== Cnpy4 Protein canopy homolog 4 in Mus musculus ==

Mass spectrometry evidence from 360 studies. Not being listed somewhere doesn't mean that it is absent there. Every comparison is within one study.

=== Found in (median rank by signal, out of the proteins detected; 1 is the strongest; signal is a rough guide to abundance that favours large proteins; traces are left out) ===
- Hepa 1-6 cells | no. 530 of 6100 (2 studies, 46 to 1000)
- granulosa cells | no. 390 of 3200 (1 study)
- bone marrow inflammatory monocytes | no. 650 of 6700 (1 study)
- mast cells | no. 770 of 6600 (1 study)
- hepatoma cells | no. 980 of 8600 (1 study)
- full-grown oocytes | no. 650 of 3200 (2 studies, 620 to 680)
- calvarial osteoblasts | no. 810 of 4800 (1 study)
- MII oocytes | no. 1000 of 5200 (3 studies, 970 to 1500)
- oocytes and preimplantation embryos | no. 730 of 2600 (1 study)
- mini-oocytes | no. 1100 of 6000 (1 study)
- liver-recruited macrophages | no. 990 of 4600 (1 study)
- small cell lung cancer cells | no. 1200 of 5700 (1 study)
- cardiac endothelial cells | no. 730 of 2100 (1 study)
- lung adenocarcinoma cells | no. 1200 of 5500 (1 study)
- mIMCD-3 cells | no. 1200 of 5100 (2 studies)
- GT1-7 cells | no. 1000 of 3700 (1 study)
- pulmonary artery smooth muscle cells | no. 800 of 2200 (1 study)
- pancreatic cancer cells | no. 1400 of 7100 (1 study)
- podocytes | no. 1300 of 5500 (2 studies, 1100 to 1600)
- kidney medullary cells | no. 1200 of 4200 (1 study)
- 1-cell embryo | no. 810 of 2000 (2 studies, 800 to 820)
- skin fibroblasts | no. 1300 of 5400 (1 study)
- germinal vesicle oocytes | no. 1100 of 3800 (2 studies, 760 to 1500)
- splenic red pulp macrophages | no. 1500 of 6400 (1 study)
- KP-1 cells | no. 1100 of 3600 (1 study)
- gonadal white adipocytes | no. 1700 of 7600 (1 study)
- bEnd.3 cells | no. 1500 of 5300 (2 studies, 1100 to 1800)
- glomeruli | no. 2000 of 9700 (1 study)
- peritoneal macrophages | no. 1700 of 6800 (1 study)
- metaphase II oocytes | no. 820 of 1600 (1 study)
- spermatocytes | no. 1700 of 7000 (1 study)
- ovary | no. 1700 of 6900 (2 studies, 1300 to 2100)
- intestine | no. 1800 of 7800 (2 studies, 1500 to 2100)
- C2C12 myotubes | no. 1500 of 5300 (2 studies, 790 to 2300)
- late 1-cell embryo | no. 1500 of 5200 (2 studies, 1200 to 1900)
- aorta | no. 1400 of 4600 (2 studies, 800 to 2100)
- lung fibroblasts | no. 1800 of 7100 (1 study)
- neural stem cells | no. 1700 of 6500 (2 studies, 960 to 2500)
- oocytes | no. 1100 of 2500 (4 studies, 640 to 1500)
- reticulocytes | no. 1100 of 2500 (1 study)
- brain endothelial cells | no. 1600 of 4900 (4 studies, 1200 to 2400)
- Neuro-2a cells | no. 1900 of 6900 (3 studies, 1600 to 2400)
- Hoxb8-derived macrophages | no. 1700 of 5100 (2 studies, 1400 to 2000)
- pericytes | no. 1700 of 5000 (1 study)
- embryonic fibroblasts | no. 1700 of 5000 (25 studies, middle half 1200 to 2000)
- mesangial cells | no. 1400 of 3500 (1 study)
- skin | no. 1800 of 5500 (2 studies, 1500 to 2100)
- pancreatic islets | no. 2000 of 7200 (4 studies, 1900 to 2900)
- colon epithelium (Mus musculus with Citrobacter rodentium) | no. 1900 of 6300 (1 study)
- C2C12 myoblasts | no. 1000 of 1700 (1 study)
- peritoneal mast cells | no. 1700 of 4700 (1 study)
- cultured microglia | no. 2100 of 7000 (1 study)
- fibroblasts | no. 2000 of 6400 (2 studies, 1800 to 2300)
- MutuDC cells | no. 2100 of 6400 (1 study)
- KPK cells | no. 1600 of 3700 (1 study)
- renal proximal tubule cells | no. 1200 of 2000 (1 study)
- gonadal adipose tissue | no. 2100 of 6400 (1 study)
- femur | no. 2100 of 6200 (1 study)
- glomerular endothelial cells | no. 1700 of 4000 (1 study)
- 2-cell embryo | no. 1200 of 1800 (2 studies, 880 to 1400)
- liver sinusoidal endothelial cells | no. 2200 of 6500 (1 study)
- hematopoietic progenitor cells | no. 2200 of 6600 (1 study)
- stomach | no. 2400 of 7700 (3 studies, 2300 to 3400)
- tendon | no. 1500 of 3000 (2 studies, 640 to 2400)
- macrophages | no. 2000 of 5500 (2 studies, 1700 to 2400)
- hepatocytes | no. 2000 of 5300 (2 studies, 1100 to 2900)
- visceral adipose tissue | no. 2600 of 8700 (1 study)
- spleen | no. 2500 of 7800 (8 studies, middle half 2100 to 2900)
- epididymal white adipose tissue | no. 2100 of 5500 (4 studies, 1100 to 3300)
- cortex | no. 2300 of 6700 (1 study)
- NCU10K cells | no. 1700 of 3600 (1 study)
- subcutaneous white adipose tissue | no. 2200 of 6100 (3 studies, 1700 to 3000)
- lung | no. 2300 of 6300 (14 studies, middle half 2000 to 2500)
- thoracic aorta | no. 2600 of 7900 (1 study)
- RAW264.7 cells | no. 2000 of 4900 (3 studies, 620 to 3000)
- intestinal epithelial cells | no. 2500 of 7300 (1 study)
- sperm | no. 1900 of 4200 (1 study)
- cerebrospinal fluid | no. 1300 of 1900 (1 study)
- posterior presomitic mesoderm | no. 2500 of 7400 (1 study)
- pelvis | no. 2300 of 6100 (1 study)
- TtT/GF cells | no. 1300 of 2000 (1 study)
- retinal progenitor cells | no. 2000 of 4700 (1 study)
- astrocytes | no. 2400 of 6800 (2 studies, 1500 to 3400)
- Hoxb8 progenitor cells | no. 2000 of 4800 (1 study)
- forearm bone | no. 2400 of 6400 (1 study)
- dorsal root ganglion | no. 2600 of 7900 (3 studies, 1100 to 2900)
- primary myoblasts | no. 2100 of 5000 (2 studies, 1800 to 2500)
- MPC3 cells | no. 1500 of 2500 (1 study)
- late 2-cell embryo | no. 2200 of 5200 (2 studies, 1900 to 2500)
- Purkinje cells | no. 1600 of 2600 (1 study)
- neuroblastoma tumor | no. 2800 of 8200 (2 studies, 2100 to 3500)
- anterior presomitic mesoderm | no. 2700 of 7500 (1 study)
- colon epithelial cells | no. 2600 of 6800 (3 studies, 2100 to 3600)
- iKras PDAC cells | no. 2300 of 5100 (1 study)
- glomerulus | no. 2500 of 6100 (3 studies, 780 to 3700)
- B cells | no. 2500 of 6000 (3 studies, 1700 to 3600)
- paw skin | no. 2700 of 6900 (2 studies, 2500 to 2800)
- somites | no. 2800 of 7500 (1 study)
- MIN6 cells | no. 2400 of 5600 (2 studies, 1400 to 3400)
- marginal zone B cells | no. 2300 of 4900 (1 study)
- large intestine | no. 2800 of 7300 (1 study)
- splenic marginal zone B cells | no. 2300 of 4900 (1 study)
- head | no. 2500 of 5800 (1 study)
- CLU177 cells | no. 2100 of 4100 (1 study)
- spinal cord macrophages | no. 3000 of 8400 (1 study)
- intestinal crypts | no. 2100 of 4100 (1 study)
- pluripotent stem cells | no. 2800 of 7000 (1 study)
- subcutaneous adipose tissue | no. 3100 of 8700 (1 study)
- spinal cord neural stem cells | no. 2500 of 5400 (1 study)
- NIH-3T3 cells | no. 2300 of 4600 (6 studies, 1400 to 2500)
- bone marrow monocytes | no. 2200 of 4100 (1 study)
- bone marrow-derived macrophages | no. 2700 of 6100 (9 studies, middle half 2100 to 3200)
- reprogrammed hepatocytes | no. 2100 of 3800 (1 study)
- forepaw | no. 2000 of 3500 (1 study)
- jejunum | no. 3000 of 7600 (2 studies, 2800 to 3200)
- skeletal muscle | no. 3000 of 7500 (2 studies, 1700 to 4200)
- spermatogonia | no. 2900 of 7300 (1 study)
- peritoneal exudate cells | no. 2400 of 4700 (1 study)
- cortical GFP-negative cells | no. 2400 of 4700 (1 study)
- testis | no. 3200 of 8400 (3 studies, 1500 to 4800)
- fetal liver HSPCs | no. 2100 of 3800 (1 study)
- natural killer cells | no. 2400 of 4600 (2 studies, 2000 to 2800)
- bone marrow-derived dendritic cells | no. 2000 of 3200 (1 study)
- blood progenitor cells | no. 3200 of 8300 (1 study)
- immortalized bone marrow-derived macrophages | no. 2200 of 3900 (4 studies, 1500 to 3200)
- sciatic nerve | no. 2900 of 6400 (5 studies, 1600 to 2900)
- spleen B cells | no. 2800 of 5900 (2 studies, 2600 to 2900)
- AML cells | no. 2700 of 5600 (1 study)
- embryo head | no. 3100 of 7400 (1 study)
- lymph node fibroblastic reticular cells | no. 1900 of 2800 (1 study)
- liver | no. 2800 of 5900 (29 studies, middle half 2500 to 3500)
- bone marrow pro/pre-B cells | no. 2400 of 4200 (1 study)
- γδT17 cells | no. 2900 of 6100 (1 study)
- colon | no. 3200 of 7500 (5 studies, 2600 to 4100)
- preosteoclasts | no. 2700 of 5600 (1 study)
- 3T3-L1 adipocytes | no. 2000 of 3000 (1 study)
- Hoxb8-derived neutrophils | no. 2300 of 3900 (1 study)
- calvaria | no. 2500 of 4600 (1 study)
- embryo | no. 2800 of 5400 (2 studies, 2300 to 3300)
- neocortex | no. 2700 of 5100 (1 study)
- embryonic stem cells | no. 2900 of 5900 (12 studies, middle half 2600 to 3300)
- ML-1 cells | no. 3200 of 7000 (1 study)
- embryonic cerebral cortex | no. 3000 of 6200 (2 studies, 2600 to 3400)
- mammary xenograft tumor (Homo sapiens with Mus musculus) | no. 3400 of 8100 (1 study)
- back skin | no. 2300 of 3600 (1 study)
- pancreatic cancer organoids | no. 2800 of 5100 (1 study)
- thymus | no. 3400 of 7800 (3 studies, 1200 to 3500)
- Th2 cells | no. 3300 of 7200 (2 studies, 3200 to 3400)
- pancreatic epithelial cells | no. 2900 of 5400 (1 study)
- LM3 cells | no. 3000 of 5800 (1 study)
- left atrium | no. 2900 of 5500 (1 study)
- liver endothelial cells | no. 2500 of 4100 (1 study)
- CGR8 cells | no. 3100 of 6000 (1 study)
- round spermatids | no. 3100 of 6100 (2 studies, 2900 to 3300)
- small intestine | no. 3100 of 6000 (2 studies, 2400 to 3800)
- sublingual gland | no. 2500 of 3900 (1 study)
- cardiac outflow tract | no. 3200 of 6200 (1 study)
- IMG microglial cells | no. 3600 of 7700 (2 studies, 3300 to 3800)
- CD4+ T cells | no. 3400 of 7100 (7 studies, 2300 to 4100)
- right atrium | no. 3000 of 5500 (1 study)
- CD8+ T cells | no. 3300 of 6800 (9 studies, middle half 2500 to 3800)
- C2C12 cells | no. 3200 of 6100 (2 studies, 2300 to 4100)
- lung tumor | no. 2900 of 5000 (2 studies, 2700 to 3100)
- cortico-hippocampal neurons | no. 2600 of 4000 (1 study)
- forebrain | no. 3600 of 7600 (1 study)
- naive CD4+ T cells | no. 2600 of 3800 (1 study)
- brown adipose tissue | no. 3200 of 6000 (5 studies, 2200 to 3700)
- diaphragm | no. 3300 of 6100 (1 study)
- hippocampus | no. 3400 of 6800 (6 studies, 2200 to 4600)
- B16-F10 cells | no. 3700 of 7400 (1 study)
- circle of Willis | no. 2700 of 4000 (1 study)
- hippocampal neurons | no. 3700 of 7300 (2 studies, 2700 to 4700)
- activated CD4+ T cells | no. 3000 of 4800 (1 study)
- kidney | no. 3600 of 6800 (9 studies, middle half 2800 to 4100)
- Ba/F3 cells | no. 3100 of 4900 (1 study)
- microglia | no. 3500 of 6300 (7 studies, 2700 to 4200)
- activated B cells | no. 3900 of 7800 (2 studies, 3800 to 4000)
- brain | no. 3700 of 6900 (9 studies, middle half 2700 to 4700)
- spinal cord stem cell cultures | no. 3100 of 4900 (1 study)
- right ventricle | no. 3200 of 5100 (1 study)
- Paneth cells (Mus musculus with Salmonella enterica) | no. 3100 of 4600 (1 study)
- left ventricle | no. 3200 of 5100 (2 studies, 3000 to 3500)
- heart | no. 3500 of 5900 (5 studies, 3200 to 4200)
- retina | no. 3500 of 5900 (4 studies, 2100 to 4100)
- gastruloids | no. 3400 of 5500 (1 study)
- LLC cells | no. 3400 of 5500 (1 study)
- tenocytes | no. 3700 of 6200 (1 study)
- adipose tissue | no. 3800 of 6500 (1 study)
- Paneth cells | no. 3200 of 4600 (1 study)
- T cells | no. 4100 of 7400 (1 study)
- BV-2 cells | no. 3800 of 6200 (3 studies, 3400 to 3800)
- Th17 cells | no. 3700 of 6000 (1 study)
- cerebral cortex | no. 4000 of 6600 (5 studies, 1900 to 4600)
- cytotoxic T cells | no. 3900 of 6300 (2 studies)
- J774A.1 cells | no. 3900 of 5900 (1 study)
- B16 cells | no. 3800 of 5600 (1 study)
- cerebellum | no. 4100 of 6500 (2 studies, 4000 to 4200)
- cortical neurons | no. 3900 of 6000 (1 study)
- kidney glomerulus | no. 4900 of 8800 (1 study)
- thalamus | no. 5400 of 8800 (1 study)
- pancreas | no. 5200 of 7900 (1 study)

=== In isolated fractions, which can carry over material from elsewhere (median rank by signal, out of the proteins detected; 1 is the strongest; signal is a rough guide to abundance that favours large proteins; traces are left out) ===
- small intestinal epithelial cells, membranes | no. 510 of 6400 (1 study)
- liver, extracellular matrix | no. 380 of 2800 (1 study)
- dental epithelium, nucleus | no. 350 of 2000 (1 study)
- bone marrow, membranes | no. 810 of 8500 (1 study)
- liver, mitochondria | no. 600 of 2000 (1 study)
- mesothelial cells, membranes | no. 1100 of 6000 (1 study)
- iKras PDAC cells, OOPS organic phase | no. 730 of 2600 (1 study)
- primary myoblasts, cytoplasm | no. 940 of 3800 (1 study)
- GT1-7 cells, mitochondria | no. 990 of 3400 (1 study)
- small intestinal epithelial cells, cytosol | no. 1300 of 4900 (1 study)
- gonadal white adipocytes, culture medium | no. 1600 of 6900 (1 study)

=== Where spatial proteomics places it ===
- endoplasmic reticulum and golgi apparatus (UniProt gives secreted) | E14TG2a cells
- endoplasmic reticulum (UniProt gives secreted) | cortical neurons

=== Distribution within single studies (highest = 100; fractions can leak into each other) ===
- thymus 100, lung 85, spleen 65, kidney 27
- MII oocytes 100, late 1-cell embryo 79, late 2-cell embryo 45, 4-cell embryo 36, down to morula 6
- subcutaneous white adipose tissue 100, gonadal adipose tissue 74, small intestine 57, lung 51, down to bone marrow 22
- dorsal root ganglion 100, sciatic nerve 96, paw skin 92, dorsal spinal cord 41
- fractions of 4T1 cells: motile vesicles 100, 2800 g pellet 27, blebbisomes 27, large extracellular vesicles 12, down to small extracellular vesicles 3

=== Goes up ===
- trametinib plus nintedanib (7 days) vs untreated, in secreted proteins in concentrated culture supernatant of mouse 9091 pancreatic cancer cells: 2x (n=3)
- obese vs lean mice, ultracentrifugation-isolated AdEVs, in adipocyte-derived extracellular vesicles from epididymal white adipose tissue of male C57BL/6J mice, isolated by ultracentrifugation: 1.6x (n=4)
- high-fat diet vs normal chow diet, in aorta arch of adult male Ldlr-/- mice: 1.5x (n=5)
- TLR9 ligand added vs none, in wild-type B cells stimulated with anti-IgM and anti-CD40, in splenic CD23+ B cells from mice, purified and stimulated in vitro: 1.4x (n=4)
- TLR9 ligand added vs none, in Rock1 knockout B cells stimulated with anti-IgM and anti-CD40, in splenic CD23+ B cells from mice, purified and stimulated in vitro: 1.4x (n=4)
- CYLD-deficient vs wild-type, day 3 of reprogramming, in mouse embryonic fibroblasts and early iPSC colonies during reprogramming with Yamanaka factors: 1.8x (n=3)
- CYLD-deficient vs wild-type, day 4 of reprogramming, in mouse embryonic fibroblasts and early iPSC colonies during reprogramming with Yamanaka factors: 1.5x (n=3)
- 8 weeks high-fat diet vs 8 weeks regular chow, in epididymal visceral white adipose tissue of mice: 3.6x (n=5)
- 48 h vs 0 h, in mouse embryonic stem cell-derived gastruloids: 1.7x (n=3)
- 96 h vs 0 h, in mouse embryonic stem cell-derived gastruloids: 1.5x (n=3)
- 120 h vs 0 h, in mouse embryonic stem cell-derived gastruloids: 1.8x (n=3)
- heterozygous Chchd10 mutant knock-in vs wild type, in heart tissue of mice: 1.4x (n=4)
- high-fat diet-induced obesity vs chow-fed control, in inguinal white adipose tissue of adult male C57BL/6J mice: 2.8x (n=5)
- liver-specific Uox knockout vs control, in kidney of mice with hepatocyte-specific Uox deletion and control mice: 1.5x (n=6)
- DEN-induced tumor vs saline-treated liver, in mitochondria isolated from liver of adult C3H/HeJ mice: 1.7x (n=8)
- DEN-induced tumor vs nontumor tissue of DEN-treated mice, in mitochondria isolated from liver of adult C3H/HeJ mice: 2.3x (n=9)
- hepatocyte-specific Atg7 knockout vs control, in cytoplasmic fraction of livers from 3-month-old C57BL/6 mice: 3.4x
- hepatocyte Atg7 knockout with p62 S351A vs control, in cytoplasmic fraction of livers from 3-month-old C57BL/6 mice: 3.8x
- hepatocyte Atg7 knockout with p62 T352A vs control, in cytoplasmic fraction of livers from 3-month-old C57BL/6 mice: 2.1x
- IL-4 vs untreated, in cultured primary mouse mast cells: 2x (n=4)
- IgE and IL-4 vs untreated, in cultured primary mouse mast cells: 2.1x (n=4)
- postnatal day 5 vs day 2, in oocytes isolated from mouse ovaries: 16x (n=6)
- postnatal day 10 vs day 5, in oocytes isolated from mouse ovaries: 1.5x (n=6)
- retinoic acid (36 h) vs untreated, in in vitro cultured undifferentiated spermatogonia from mouse testis: 1.4x (n=3)

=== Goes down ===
- 8-cell embryo vs 4-cell embryo, in mouse oocytes and preimplantation embryos: 3.6x (n=3)
- LPS + IL-4 stimulation vs naive, in primary B cells from mouse lymph nodes, activated in culture: 2.1x (n=3)
- activated vs naive, in primary B cells from mouse lymph nodes: 2.2x (n=3)
- LPS and IL-4 (24 h) vs naive, in CD19+ B cells sorted from lymph nodes of adult C57BL/6 mice: 2x (n=3)
- anti-CD40 (40 h) vs naive, in B cells purified from lymph nodes of adult C57BL/6 mice: 2.2x (n=3)
- anti-CD40 + IL-4 (40 h) vs naive, in B cells purified from lymph nodes of adult C57BL/6 mice: 2.3x (n=3)
- anti-IgM (40 h) vs naive, in B cells purified from lymph nodes of adult C57BL/6 mice: 3.1x (n=3)
- anti-IgM + anti-CD40 (40 h) vs naive, in B cells purified from lymph nodes of adult C57BL/6 mice: 3.4x (n=3); this study has 2 more such comparisons
- 4 weeks vs 1 week of age, in brain of C57BL/6J mice: 1.6x (n=9)
- CD3/CD28 stimulation for 48 h vs not stimulated, Foxk1 knockout, in CD8+ T cells from wild-type mice: 2.1x (n=4)
- day 3 vs day 0 of reprogramming, wild-type, in mouse embryonic fibroblasts and early iPSC colonies during reprogramming with Yamanaka factors: 1.6x (n=3)
- day 3 vs day 0 of reprogramming, CYLD-deficient, in mouse embryonic fibroblasts and early iPSC colonies during reprogramming with Yamanaka factors: 1.9x (n=3)
- epiblast-like stem cells (72 h) vs 2iL ground state, in mouse E14Tg2a embryonic stem cells: quantified only in 2iL ground state (n=3)
- 2iL to serum/LIF for 1 day vs 2iL, in mouse E14Tg2a embryonic stem cells: quantified only in 2iL ground state (n=3)
- 2iL to serum/LIF for 3 days vs 2iL, in mouse E14Tg2a embryonic stem cells: quantified only in 2iL ground state (n=3)
- 2iL to serum/LIF for 7 days vs 2iL, in mouse E14Tg2a embryonic stem cells: quantified only in 2iL ground state (n=3)
- transfected Kdo2-lipid A (1 ng/mL, 24 h) vs untreated, in immortalized bone-marrow-derived macrophages from mice: 3.2x (n=3)
- Pam3CSK4 priming then transfected Kdo2-lipid A vs untreated, in immortalized bone-marrow-derived macrophages from mice: 2.4x (n=3)
- 4 weeks vs 1 week of age, in kidney of C57BL/6J mice: 1.8x (n=10)
- late 2-cell embryo vs late 1-cell embryo, in mouse oocytes and preimplantation embryos: 1.7x (n=3)
- tirapazamine-resistant subline (kept in 5 µM tirapazamine) vs parental line, in mouse MH22a hepatoma cells: 1.3x (n=3)
- 4F mini-oocytes (day 21) vs in vivo fully grown oocytes, in oocyte-like cells (mini-oocytes) induced in culture from mouse embryonic stem cells vs fully grown oocytes collected from ovaries of mice: 2.2x (n=3)
- 8F mini-oocytes (day 21) vs in vivo fully grown oocytes, in oocyte-like cells (mini-oocytes) induced in culture from mouse embryonic stem cells vs fully grown oocytes collected from ovaries of mice: 2.4x (n=3)
- 24 h 2D culture of primary hepatocytes vs whole liver, in primary hepatocytes isolated from liver of adult male C57BL/6NTac mice and 2D-cultured vs liver of adult male C57BL/6NTac mice: 2.9x (n=8)
- early pachytene vs zygotene spermatocytes, in sorted male germ cells from mouse testis: 1.6x (n=3)

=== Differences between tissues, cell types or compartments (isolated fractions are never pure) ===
- MoVes vs small EVs, in extracellular vesicles from mouse 4T1 breast cancer cells: 44x higher (n=3)
- MoVes vs large EVs, in extracellular vesicles from mouse 4T1 breast cancer cells: 6.9x higher (n=3)
- isolated brain endothelial cells vs full brain tissue, in Mus musculus: 4.6x higher (n=4)
- GFP-positive interneurons vs GFP-negative cells, both sham, in Mus musculus: 1.7x higher (n=6)
- dorsal spinal cord vs dorsal root ganglia, in Mus musculus: 2.4x lower (n=6)
- kidney vs liver, ZT4, in Mus musculus nuclear extract: 3.3x higher (n=3)
- lung vs kidney, in Mus musculus: 2.9x higher (n=3)
- lung vs liver, ZT7, in Mus musculus nuclear extract: 6.6x higher (n=3)
- pDC vs cDC1, in Mus musculus: 1.8x higher (n=4)

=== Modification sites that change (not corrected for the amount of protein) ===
- S64 phosphorylation (Q8BQ47): dexamethasone vs untreated, both insulin-stimulated, in mouse 3T3-L1 adipocytes differentiated in culture: 4.3x lower (n=4)
- S64 phosphorylation (Q8BQ47): 450 mOsm/l medium vs 350 mOsm/l control, both at 37 °C, in quiescent primary lung fibroblasts from mice, grown to confluence in culture: 2.6x higher (n=2)
- S64 phosphorylation (Q8BQ47): 32 °C vs 37 °C, both in 350 mOsm/l medium, in quiescent primary lung fibroblasts from mice, grown to confluence in culture: 1.5x higher (n=2)